Cricetulus griseus CgPICR_010203, Transgelin [G3H7Z2]

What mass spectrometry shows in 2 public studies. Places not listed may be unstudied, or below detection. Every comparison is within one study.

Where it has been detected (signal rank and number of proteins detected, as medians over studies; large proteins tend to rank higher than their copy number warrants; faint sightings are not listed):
- CHO cells | no. 56 of 1100 (1 study)
- V79 cells | no. 280 of 2200 (1 study)

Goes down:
- concentrated feed (hyperosmolality) vs control medium addition, day 6 — CHO DP-12 cells in fed-batch suspension culture, day 6 — 1.8-fold (n=4)
- concentrated feed (hyperosmolality) vs control medium addition, day 8 — CHO DP-12 cells in fed-batch suspension culture, day 8 — 2.2-fold (n=4)